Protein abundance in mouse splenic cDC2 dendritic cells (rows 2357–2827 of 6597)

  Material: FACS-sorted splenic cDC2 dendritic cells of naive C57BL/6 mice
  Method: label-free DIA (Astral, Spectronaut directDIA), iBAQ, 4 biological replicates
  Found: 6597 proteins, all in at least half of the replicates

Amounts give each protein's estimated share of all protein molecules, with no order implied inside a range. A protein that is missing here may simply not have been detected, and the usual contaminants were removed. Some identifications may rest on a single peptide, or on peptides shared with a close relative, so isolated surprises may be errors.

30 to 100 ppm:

| gene | description |
| --- | --- |
| Abcg3 | ATP-binding cassette sub-family G member 3 |
| Acad8 | Isobutyryl-CoA dehydrogenase, mitochondrial |
| Acap2 | Arf-GAP with coiled-coil, ANK repeat and PH domain-containing protein 2 |
| Acot13 | Acyl-coenzyme A thioesterase 13 |
| Acp2 | Lysosomal acid phosphatase |
| Afg3l2 | Mitochondrial inner membrane m-AAA protease component AFG3L2 |
| Ahcyl1 | S-adenosylhomocysteine hydrolase-like protein 1 |
| Ahsg | Alpha-2-HS-glycoprotein |
| Akr1c13 | Aldo-keto reductase family 1 member C13 |
| Akr1e2 | 1,5-anhydro-D-fructose reductase |
| Aldh3b1 | Aldehyde dehydrogenase family 3 member B1 |
| Aldh7a1 | Alpha-aminoadipic semialdehyde dehydrogenase |
| Ampd2 | AMP deaminase 2 |
| Ampd3 | AMP deaminase 3 |
| Ap1g2 | AP-1 complex subunit gamma-like 2 |
| Ap1s1 | AP-1 complex subunit sigma-1A |
| Ap1s2 | AP-1 complex subunit sigma-2 |
| Apaf1 | Apoptotic protease-activating factor 1 |
| Appl1 | DCC-interacting protein 13-alpha |
| Arl2 | ADP-ribosylation factor-like protein 2 |
| Asph | Aspartyl/asparaginyl beta-hydroxylase |
| Aspscr1 | Tether containing UBX domain for GLUT4 |
| Atad1 | Outer mitochondrial transmembrane helix translocase |
| Atg5 | Autophagy protein 5 |
| Atm | Serine-protein kinase ATM |
| Atp5f1d | ATP synthase F(1) complex subunit delta, mitochondrial |
| Atp6ap1 | V-type proton ATPase subunit S1 |
| Auh | Methylglutaconyl-CoA hydratase, mitochondrial |
| Bag6 | Large proline-rich protein BAG6 |
| Becn1 | Beclin-1 |
| Bud23 | 18S rRNA (guanine-N(7))-methyltransferase |
| Bysl | Bystin |
| C3 | Complement C3 |
| Cars1 | Cysteine--tRNA ligase, cytoplasmic |
| Cav1 | Caveolin-1 |
| Ccdc93 | Coiled-coil domain-containing protein 93 |
| Ccnd1 | G1/S-specific cyclin-D1 |
| Ccs | Copper chaperone for superoxide dismutase |
| Ccz1 | Vacuolar fusion protein CCZ1 homolog |
| Cdk6 | Cyclin-dependent kinase 6 |
| Cers2 | Ceramide synthase 2 |
| Chmp1b2 | Charged multivesicular body protein 1B2 |
| Clybl | Citramalyl-CoA lyase, mitochondrial |
| Cnot9 | CCR4-NOT transcription complex subunit 9 |
| Cnrip1 | CB1 cannabinoid receptor-interacting protein 1 |
| Coasy | Bifunctional coenzyme A synthase |
| Cops7b | COP9 signalosome complex subunit 7b |
| Cox20 | Cytochrome c oxidase assembly protein COX20, mitochondrial |
| Cpa2 | Carboxypeptidase A2 |
| Crk | Adapter molecule crk |
| Cryzl1 | Quinone oxidoreductase-like protein 1 |
| Csnk2b | Casein kinase II subunit beta |
| Ctdp1 | RNA polymerase II subunit A C-terminal domain phosphatase |
| Ctnnb1 | Catenin beta-1 |
| Cyb5b | Cytochrome b5 type B |
| Cyp4f3 | Cytochrome P450 4F3 |
| Dbr1 | Lariat debranching enzyme |
| Dck | Deoxycytidine kinase |
| Dctn6 | Dynactin subunit 6 |
| Ddrgk1 | DDRGK domain-containing protein 1 |
| Ddx27 | Probable ATP-dependent RNA helicase DDX27 |
| Ddx56 | Probable ATP-dependent RNA helicase DDX56 |
| Def6 | Differentially expressed in FDCP 6 |
| Dffb | DNA fragmentation factor subunit beta |
| Dnaja3 | DnaJ homolog subfamily A member 3, mitochondrial |
| Dnajc11 | DnaJ homolog subfamily C member 11 |
| Dnmt3a | DNA (cytosine-5)-methyltransferase 3A |
| Dnttip1 | Deoxynucleotidyltransferase terminal-interacting protein 1 |
| Dok1 | Docking protein 1 |
| Dok3 | Docking protein 3 |
| Dpy19l1 | Protein C-mannosyl-transferase DPY19L1 |
| Dusp3 | Dual specificity protein phosphatase 3 |
| Ecpas | Proteasome adapter and scaffold protein ECM29 |
| Edc4 | Enhancer of mRNA-decapping protein 4 |
| Eif2b1 | Translation initiation factor eIF2B subunit alpha |
| Eif2b3 | B1Eukaryotic translation initiation factor 2B, subunit 3 |
| Elf1 | ETS-related transcription factor Elf-1 |
| Elob | Elongin-B |
| Elof1 | Transcription elongation factor 1 homolog |
| Epb41 | Protein 4.1 |
| Epb41l3 | Band 4.1-like protein 3 |
| Ero1b | ERO1-like protein beta |
| Etv6 | Transcription factor ETV6 |
| Faf1 | FAS-associated factor 1 |
| Fbxl4 | F-box/LRR-repeat protein 4 |
| Fbxo6 | F-box only protein 6 |
| Fcer1g | High affinity immunoglobulin epsilon receptor subunit gamma |
| Fcf1 | rRNA-processing protein FCF1 homolog |
| Fech | Ferrochelatase, mitochondrial |
| Foxk1 | Forkhead box protein K1 |
| Gadd45gip1 | Large ribosomal subunit protein mL64 |
| Gatd1 | Glutamine amidotransferase-like class 1 domain-containing protein 1 |
| Gatm | Glycine amidinotransferase, mitochondrial |
| Gbp2 | Guanylate-binding protein 2 |
| Gbp3 | Guanylate-binding protein 3 |
| Gclc | Glutamate--cysteine ligase catalytic subunit |
| Gga1 | ADP-ribosylation factor-binding protein GGA1 |
| Gga2 | ADP-ribosylation factor-binding protein GGA2 |
| Ghitm | Growth hormone-inducible transmembrane protein |
| Gm12250 | Interferon-gamma-inducible GTPase 10 |
| Gmds | GDP-mannose 4,6 dehydratase |
| Gmeb1 | Glucocorticoid modulatory element-binding protein 1 |
| Gna11 | Guanine nucleotide-binding protein subunit alpha-11 |
| Golga5 | Golgin subfamily A member 5 |
| Gp1bb | Platelet glycoprotein Ib beta chain |
| Gripap1 | GRIP1-associated protein 1 |
| Gsk3b | Glycogen synthase kinase-3 beta |
| Gss | Glutathione synthetase |
| Gsta4 | Glutathione S-transferase A4 |
| Gstz1 | Maleylacetoacetate isomerase |
| Gtf2e2 | General transcription factor IIE subunit 2 |
| Hddc2 | 5'-deoxynucleotidase HDDC2 |
| Hgs | Hepatocyte growth factor-regulated tyrosine kinase substrate |
| Hibadh | 3-hydroxyisobutyrate dehydrogenase, mitochondrial |
| Hs1bp3 | HCLS1-binding protein 3 |
| Hvcn1 | Voltage-gated hydrogen channel 1 |
| Igkv6-17 | Immunoglobulin kappa chain variable 6-17 |
| Iglc2 | Ig lambda-2 chain C region |
| Ikbkg | NF-kappa-B essential modulator |
| Imp3 | U3 small nucleolar ribonucleoprotein protein IMP3 |
| Inpp1 | Inositol polyphosphate 1-phosphatase |
| Ints3 | Integrator complex subunit 3 |
| Irf9 | Interferon regulatory factor 9 |
| Itch | E3 ubiquitin-protein ligase Itchy |
| Itga4 | Integrin alpha-4 |
| Itgb3 | Integrin beta-3 |
| Itprip | Inositol 1,4,5-trisphosphate receptor-interacting protein |
| Jagn1 | Protein jagunal homolog 1 |
| Kgd4 | Alpha-ketoglutarate dehydrogenase component 4 |
| Klc1 | Kinesin light chain 1 |
| Lactb2 | Endoribonuclease LACTB2 |
| Lancl1 | Glutathione S-transferase LANCL1 |
| Lancl2 | LanC-like protein 2 |
| Ldah | Lipid droplet-associated hydrolase |
| Lgals1 | Galectin-1 |
| Lgals9 | Galectin-9 |
| Lnpk | Endoplasmic reticulum junction formation protein lunapark |
| Lpcat1 | Lysophosphatidylcholine acyltransferase 1 |
| Lrrc25 | Leucine-rich repeat-containing protein 25 |
| Lsm6 | U6 snRNA-associated Sm-like protein LSm6 |
| Lsm7 | U6 snRNA-associated Sm-like protein LSm7 |
| Map2k2 | Dual specificity mitogen-activated protein kinase kinase 2 |
| Map2k6 | Dual specificity mitogen-activated protein kinase kinase 6 |
| Mccc1 | Methylcrotonoyl-CoA carboxylase subunit alpha, mitochondrial |
| Mccc2 | Methylcrotonoyl-CoA carboxylase beta chain, mitochondrial |
| Mepce | 7SK snRNA methylphosphate capping enzyme |
| Mre11 | Double-strand break repair protein MRE11 |
| Mrpl15 | Large ribosomal subunit protein uL15m |
| Mrpl18 | Large ribosomal subunit protein uL18m |
| Mrpl24 | Large ribosomal subunit protein uL24m |
| Mrpl27 | Large ribosomal subunit protein bL27m |
| Mrpl34 | Large ribosomal subunit protein bL34m |
| Mrpl4 | Large ribosomal subunit protein uL4m |
| Mrpl41 | Large ribosomal subunit protein mL41 |
| Mrpl58 | Large ribosomal subunit protein mL62 |
| Mrpl9 | Large ribosomal subunit protein bL9m |
| Mtx1 | Metaxin-1 |
| Mvd | Diphosphomevalonate decarboxylase |
| Myd88 | Myeloid differentiation primary response protein MyD88 |
| Myl9 | Myosin regulatory light polypeptide 9 |
| Myo5a | Unconventional myosin-Va |
| Naa40 | N-alpha-acetyltransferase 40 |
| Napsa | Napsin-A |
| Ncstn | Nicastrin |
| Ndufaf4 | NADH dehydrogenase [ubiquinone] 1 alpha subcomplex assembly factor 4 |
| Ndufb5 | NADH dehydrogenase [ubiquinone] 1 beta subcomplex subunit 5, mitochondrial |
| Nek9 | Serine/threonine-protein kinase Nek9 |
| Nfkbie | NF-kappa-B inhibitor epsilon |
| Nfs1 | Cysteine desulfurase |
| Ngdn | Neuroguidin |
| Ngly1 | Peptide-N(4)-(N-acetyl-beta-glucosaminyl)asparagine amidase |
| Nif3l1 | NIF3-like protein 1 |
| Nme4 | Nucleoside diphosphate kinase, mitochondrial |
| Nop10 | H/ACA ribonucleoprotein complex subunit 3 |
| Nrm | Nurim |
| Nsa2 | Ribosome biogenesis protein NSA2 homolog |
| Nsmce3 | Non-structural maintenance of chromosomes element 3 homolog |
| Nt5c2 | Cytosolic purine 5'-nucleotidase |
| Ntan1 | Protein N-terminal asparagine amidohydrolase |
| Nudcd1 | NudC domain-containing protein 1 |
| Nudcd2 | NudC domain-containing protein 2 |
| Nup160 | Nuclear pore complex protein Nup160 |
| Nup214 | Nuclear pore complex protein Nup214 |
| Nup43 | Nucleoporin Nup43 |
| Nup85 | Nuclear pore complex protein Nup85 |
| Pacs1 | Phosphofurin acidic cluster sorting protein 1 |
| Padi4 | Protein-arginine deiminase type-4 |
| Pafah1b3 | Platelet-activating factor acetylhydrolase IB subunit alpha1 |
| Paip1 | Polyadenylate-binding protein-interacting protein 1 |
| Papss1 | Bifunctional 3'-phosphoadenosine 5'-phosphosulfate synthase 1 |
| Parp9 | Protein mono-ADP-ribosyltransferase PARP9 |
| Pcid2 | PCI domain-containing protein 2 |
| Pcyt2 | Ethanolamine-phosphate cytidylyltransferase |
| Pdlim2 | PDZ and LIM domain protein 2 |
| Pfdn6 | Prefoldin subunit 6 |
| Pi4k2a | Phosphatidylinositol 4-kinase type 2-alpha |
| Pik3cd | Phosphatidylinositol 4,5-bisphosphate 3-kinase catalytic subunit delta isoform |
| Pik3r4 | Phosphoinositide 3-kinase regulatory subunit 4 |
| Pnpo | Pyridoxine-5'-phosphate oxidase |
| Pnpt1 | Polyribonucleotide nucleotidyltransferase 1, mitochondrial |
| Polr2g | DNA-directed RNA polymerase II subunit RPB7 |
| Ppcs | Phosphopantothenate--cysteine ligase |
| Ppil2 | RING-type E3 ubiquitin-protein ligase PPIL2 |
| Ppp4r2 | Serine/threonine-protein phosphatase 4 regulatory subunit 2 |
| Prkab1 | 5'-AMP-activated protein kinase subunit beta-1 |
| Prkag1 | 5'-AMP-activated protein kinase subunit gamma-1 |
| Prpf18 | Pre-mRNA-splicing factor 18 |
| Prune1 | Exopolyphosphatase PRUNE1 |
| Prxl2a | Peroxiredoxin-like 2A |
| Psmd10 | 26S proteasome non-ATPase regulatory subunit 10 |
| Pwp1 | Periodic tryptophan protein 1 homolog |
| Pxk | PX domain-containing protein kinase-like protein |
| Pzp | Pregnancy zone protein |
| Q6PIU9 | Uncharacterized protein FLJ45252 homolog |
| Q80WR5 | UPF0688 protein C1orf174 homolog |
| Q9CRC3 | UPF0235 protein C15orf40 homolog |
| Rab22a | Ras-related protein Rab-22A |
| Rab31 | Ras-related protein Rab-31 |
| Rabgef1 | Rab5 GDP/GTP exchange factor |
| Rabl6 | Rab-like protein 6 |
| Rad50 | DNA repair protein RAD50 |
| Ralb | Ras-related protein Ral-B |
| Rasa3 | Ras GTPase-activating protein 3 |
| Rbm28 | RNA-binding protein 28 |
| Rgs14 | Regulator of G-protein signaling 14 |
| Ripk1 | Receptor-interacting serine/threonine-protein kinase 1 |
| Rmdn1 | Regulator of microtubule dynamics protein 1 |
| Rock1 | Rho-associated protein kinase 1 |
| Rock2 | Rho-associated protein kinase 2 |
| Rpf1 | Ribosome production factor 1 |
| Rrm1 | Ribonucleoside-diphosphate reductase large subunit |
| Runx1 | Runt-related transcription factor 1 |
| S100a6 | Protein S100-A6 |
| Sar1a | Small COPII coat GTPase SAR1A |
| Scaf4 | SR-related and CTD-associated factor 4 |
| Sec63 | Translocation protein SEC63 homolog |
| Serpini2 | Serpin I2 |
| Sfxn2 | Sideroflexin-2 |
| Sh3bgrl | Adapter Sh3bgrl |
| Slc25a22 | Mitochondrial glutamate carrier 1 |
| Slc40a1 | Ferroportin |
| Slc4a1ap | E9Solute carrier family 4 (anion exchanger), member 1, adaptor protein |
| Slfn5 | Schlafen family member 5 |
| Sp1 | Transcription factor Sp1 |
| Sp140 | Q6Sp140 nuclear body protein |
| Sqstm1 | Sequestosome-1 |
| Srpra | Signal recognition particle receptor subunit alpha |
| Steep1 | STING ER exit protein |
| Stk26 | Serine/threonine-protein kinase 26 |
| Stn1 | CST complex subunit STN1 |
| Strip1 | Striatin-interacting protein 1 |
| Sts | Steryl-sulfatase |
| Stxbp3 | Syntaxin-binding protein 3 |
| Tbc1d5 | TBC1 domain family member 5 |
| Tbcc | Tubulin-specific chaperone C |
| Tbl2 | Transducin beta-like protein 2 |
| Tbpl1 | TATA box-binding protein-like 1 |
| Terf2 | Telomeric repeat-binding factor 2 |
| Tfip11 | Tuftelin-interacting protein 11 |
| Timm17b | Mitochondrial import inner membrane translocase subunit Tim17-B |
| Tma16 | Translation machinery-associated protein 16 |
| Tmbim6 | Bax inhibitor 1 |
| Tmem214 | Transmembrane protein 214 |
| Tmem30a | Cell cycle control protein 50A |
| Tmem97 | Sigma intracellular receptor 2 |
| Tmod2 | Tropomodulin-2 |
| Toe1 | Target of EGR1 protein 1 |
| Tor3a | Torsin-3A |
| Tpm1 | Tropomyosin alpha-1 chain |
| Tprkb | EKC/KEOPS complex subunit Tprkb |
| Traf3ip3 | TRAF3-interacting JNK-activating modulator |
| Trappc1 | Trafficking protein particle complex subunit 1 |
| Trappc2l | Trafficking protein particle complex subunit 2-like protein |
| Trappc6b | Trafficking protein particle complex subunit 6B |
| Trip12 | E3 ubiquitin-protein ligase TRIP12 |
| Trmt6 | tRNA (adenine(58)-N(1))-methyltransferase non-catalytic subunit TRM6 |
| Trmt61a | tRNA (adenine(58)-N(1))-methyltransferase catalytic subunit TRMT61A |
| Tubb6 | Tubulin beta-6 chain |
| Txnl4a | Thioredoxin-like protein 4A |
| Ube2q1 | Ubiquitin-conjugating enzyme E2 Q1 |
| Ubp1 | Upstream-binding protein 1 |
| Ubxn6 | UBX domain-containing protein 6 |
| Ubxn7 | UBX domain-containing protein 7 |
| Uckl1 | Uridine-cytidine kinase-like 1 |
| Ufsp2 | Ufm1-specific protease 2 |
| Usp15 | Ubiquitin carboxyl-terminal hydrolase 15 |
| Utp15 | U3 small nucleolar RNA-associated protein 15 homolog |
| Utp23 | rRNA-processing protein UTP23 homolog |
| Vcpip1 | Deubiquitinating protein VCPIP1 |
| Vkorc1 | Vitamin K epoxide reductase complex subunit 1 |
| Vps11 | Vacuolar protein sorting-associated protein 11 homolog |
| Vps18 | Vacuolar protein sorting-associated protein 18 homolog |
| Vps25 | Vacuolar protein-sorting-associated protein 25 |
| Vps26c | Vacuolar protein sorting-associated protein 26C |
| Vps45 | Vacuolar protein sorting-associated protein 45 |
| Vps4a | Vacuolar protein sorting-associated protein 4A |
| Washc3 | WASH complex subunit 3 |
| Wdr18 | WD repeat-containing protein 18 |
| Wdr26 | WD repeat-containing protein 26 |
| Xab2 | Pre-mRNA-splicing factor SYF1 |
| Zbp1 | Z-DNA-binding protein 1 |
| Zc3h11a | Zinc finger CCCH domain-containing protein 11A |
| Zc3h14 | Zinc finger CCCH domain-containing protein 14 |
| Zc3h18 | Zinc finger CCCH domain-containing protein 18 |
| Zc3h4 | Zinc finger CCCH domain-containing protein 4 |
| Zc3hav1 | Zinc finger CCCH-type antiviral protein 1 |
| Zcchc8 | Zinc finger CCHC domain-containing protein 8 |
| Znf385a | Zinc finger protein 385A |
| Znf622 | Cytoplasmic 60S subunit biogenesis factor ZNF622 |
| Zpr1 | Zinc finger protein ZPR1 |

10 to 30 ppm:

| gene | name |
| --- | --- |
| Aatf | Protein AATF |
| Abhd16a | Phosphatidylserine lipase ABHD16A |
| Abhd6 | Monoacylglycerol lipase ABHD6 |
| Abitram | Protein Abitram |
| Acot2 | Acyl-coenzyme A thioesterase 2, mitochondrial |
| Acot8 | Acyl-coenzyme A thioesterase 8 |
| Actr10 | Actin-related protein 10 |
| Acyp1 | Acylphosphatase-1 |
| Adnp | Activity-dependent neuroprotector homeobox protein |
| Akr1b7 | Aldo-keto reductase family 1 member B7 |
| Alkbh5 | RNA demethylase ALKBH5 |
| Apoe | Apolipoprotein E |
| Armc1 | Armadillo repeat-containing protein 1 |
| Armc8 | Armadillo repeat-containing protein 8 |
| Arsb | Arylsulfatase B |
| Atxn3 | Ataxin-3 |
| Bcap29 | B-cell receptor-associated protein 29 |
| Bdh1 | D-beta-hydroxybutyrate dehydrogenase, mitochondrial |
| Cab39l | Calcium-binding protein 39-like |
| Camk2g | Calcium/calmodulin-dependent protein kinase type II subunit gamma |
| Ccdc22 | Coiled-coil domain-containing protein 22 |
| Ccdc43 | Coiled-coil domain-containing protein 43 |
| Cd79b | B-cell antigen receptor complex-associated protein beta chain |
| Cd9 | CD9 antigen |
| Cds2 | Phosphatidate cytidylyltransferase 2 |
| Chchd6 | MICOS complex subunit Mic25 |
| Chid1 | Chitinase domain-containing protein 1 |
| Chuk | Inhibitor of nuclear factor kappa-B kinase subunit alpha |
| Ciao1 | Probable cytosolic iron-sulfur protein assembly protein CIAO1 |
| Cmbl | Carboxymethylenebutenolidase homolog |
| Commd10 | COMM domain-containing protein 10 |
| Commd4 | COMM domain-containing protein 4 |
| Cox6b1 | Cytochrome c oxidase subunit 6B1 |
| Cryzl2 | Quinone oxidoreductase-like protein 2 |
| Csnk1d | Casein kinase I isoform delta |
| Ctr9 | RNA polymerase-associated protein CTR9 homolog |
| Cul4b | Cullin-4B |
| Custos | Protein CUSTOS |
| Dcaf8 | DDB1- and CUL4-associated factor 8 |
| Dctn5 | Dynactin subunit 5 |
| Ddx54 | ATP-dependent RNA helicase DDX54 |
| Dennd3 | DENN domain-containing protein 3 |
| Dhcr7 | 7-dehydrocholesterol reductase |
| Dhdh | Trans-1,2-dihydrobenzene-1,2-diol dehydrogenase |
| Dhx38 | Q80RNA helicase |
| Dnajc24 | DnaJ homolog subfamily C member 24 |
| Dtd1 | D-aminoacyl-tRNA deacylase 1 |
| Eef1akmt1 | EEF1A lysine methyltransferase 1 |
| Eif2ak2 | Interferon-induced, double-stranded RNA-activated protein kinase |
| Eif2b2 | Translation initiation factor eIF2B subunit beta |
| Eif2b4 | Translation initiation factor eIF2B subunit delta |
| Eipr1 | EARP and GARP complex-interacting protein 1 |
| Elp1 | Elongator complex protein 1 |
| Eri1 | 3'-5' exoribonuclease 1 |
| Exoc2 | Exocyst complex component 2 |
| Fam114a2 | Protein FAM114A2 |
| Fgfr1op2 | FGFR1 oncogene partner 2 homolog |
| Fyttd1 | UAP56-interacting factor |
| Gale | UDP-glucose 4-epimerase |
| Gba1 | Lysosomal acid glucosylceramidase |
| Gfer | FAD-linked sulfhydryl oxidase ALR |
| Gnas | Guanine nucleotide-binding protein G(s) subunit alpha isoforms XLas |
| Gne | Bifunctional UDP-N-acetylglucosamine 2-epimerase/N-acetylmannosamine kinase |
| Gpalpp1 | GPALPP motifs-containing protein 1 |
| Gsta3 | Glutathione S-transferase A3 |
| Gstt2 | Glutathione S-transferase theta-2 |
| Gtf2e1 | General transcription factor IIE subunit 1 |
| Hars2 | Histidine--tRNA ligase, mitochondrial |
| Hip1r | Huntingtin-interacting protein 1-related protein |
| Imp4 | U3 small nucleolar ribonucleoprotein protein IMP4 |
| Ints9 | Integrator complex subunit 9 |
| Itpa | Inosine triphosphate pyrophosphatase |
| Itpr3 | Inositol 1,4,5-trisphosphate-gated calcium channel ITPR3 |
| Jak1 | Tyrosine-protein kinase JAK1 |
| Kdm3b | Lysine-specific demethylase 3B |
| Krt18 | Keratin, type I cytoskeletal 18 |
| Lima1 | LIM domain and actin-binding protein 1 |
| Lrba | Lipopolysaccharide-responsive and beige-like anchor protein |
| Ly86 | Lymphocyte antigen 86 |
| Man2c1 | Alpha-mannosidase 2C1 |
| Mcmbp | Mini-chromosome maintenance complex-binding protein |
| Mcpt4 | Mast cell protease 4 |
| Mettl16 | RNA N(6)-adenosine-methyltransferase METTL16 |
| Mfsd10 | Major facilitator superfamily domain-containing protein 10 |
| Mgat1 | Alpha-1,3-mannosyl-glycoprotein 2-beta-N-acetylglucosaminyltransferase |
| Mmp8 | Neutrophil collagenase |
| Mospd2 | Motile sperm domain-containing protein 2 |
| Mrpl13 | Large ribosomal subunit protein uL13m |
| Mrpl19 | Large ribosomal subunit protein bL19m |
| Mrpl47 | Large ribosomal subunit protein uL29m |
| Mrps21 | Small ribosomal subunit protein bS21m |
| Mrps27 | Small ribosomal subunit protein mS27 |
| Mrps28 | Small ribosomal subunit protein bS1m |
| Mrps30 | Large ribosomal subunit protein mL65 |
| Ndufa4 | Cytochrome c oxidase subunit NDUFA4 |
| Ndufs8 | NADH dehydrogenase [ubiquinone] iron-sulfur protein 8, mitochondrial |
| Nomo1 | BOS complex subunit NOMO1 |
| Nudcd3 | NudC domain-containing protein 3 |
| Nvl | Nuclear valosin-containing protein-like |
| P18528 | Ig heavy chain V region 6.96 |
| Parvb | Beta-parvin |
| Pdcd11 | Protein RRP5 homolog |
| Pde12 | 2',5'-phosphodiesterase 12 |
| Pdia5 | Protein disulfide-isomerase A5 |
| Phf6 | PHD finger protein 6 |
| Pik3cg | Phosphatidylinositol 4,5-bisphosphate 3-kinase catalytic subunit gamma isoform |
| Pla2g4a | Cytosolic phospholipase A2 |
| Plbd2 | Putative phospholipase B-like 2 |
| Pno1 | RNA-binding protein PNO1 |
| Pold3 | DNA polymerase delta subunit 3 |
| Ppan | Suppressor of SWI4 1 homolog |
| Ppox | Protoporphyrinogen oxidase |
| Ppp2ca | Serine/threonine-protein phosphatase 2A catalytic subunit alpha isoform |
| Ppp2r1b | Serine/threonine-protein phosphatase 2A 65 kDa regulatory subunit A beta isoform |
| Prkrip1 | PRKR-interacting protein 1 |
| Prrc2c | Protein PRRC2C |
| Ptpn12 | Tyrosine-protein phosphatase non-receptor type 12 |
| Pus10 | tRNA pseudouridine synthase Pus10 |
| Q80X32 | UPF0461 protein C5orf24 homolog |
| Rab29 | Ras-related protein Rab-7L1 |
| Rab9a | Ras-related protein Rab-9A |
| Rcn1 | Reticulocalbin-1 |
| Rftn1 | Raftlin |
| Rfx5 | DNA-binding protein Rfx5 |
| Ring1 | E3 ubiquitin-protein ligase RING1 |
| Rragb | Ras-related GTP-binding protein B |
| Rrp12 | RRP12-like protein |
| Sdr39u1 | Epimerase family protein SDR39U1 |
| Selenoo | Protein adenylyltransferase SelO, mitochondrial |
| Selenos | Selenoprotein S |
| Serpinh1 | Serpin H1 |
| Sirt2 | NAD-dependent protein deacetylase sirtuin-2 |
| Slc15a4 | Solute carrier family 15 member 4 |
| Slfn1 | Schlafen family member 1 |
| Snx18 | Sorting nexin-18 |
| Srsf9 | Serine/arginine-rich splicing factor 9 |
| Strbp | Spermatid perinuclear RNA-binding protein |
| Stub1 | E3 ubiquitin-protein ligase CHIP |
| Syne3 | Nesprin-3 |
| Taf12 | Transcription initiation factor TFIID subunit 12 |
| Tapbpl | Tapasin-related protein |
| Tbc1d17 | TBC1 domain family member 17 |
| Thoc5 | THO complex subunit 5 homolog |
| Tm9sf4 | Transmembrane 9 superfamily member 4 |
| Tmem123 | Porimin |
| Tmem160 | Transmembrane protein 160 |
| Tmem263 | Transmembrane protein 263 |
| Tnip1 | TNFAIP3-interacting protein 1 |
| Tns3 | Tensin-3 |
| Tox4 | TOX high mobility group box family member 4 |
| Tppp | Tubulin polymerization-promoting protein |
| Tspo | Translocator protein |
| Txlna | Alpha-taxilin |
| Uqcr10 | Cytochrome b-c1 complex subunit 9 |
| Uvrag | UV radiation resistance-associated protein |
| Virma | Protein virilizer homolog |
| Wdr43 | WD repeat-containing protein 43 |
| Whr1 | Winged helix repair factor 1 |
| Xdh | Xanthine dehydrogenase/oxidase |
| Zfand6 | AN1-type zinc finger protein 6 |
| Znf638 | Zinc finger protein 638 |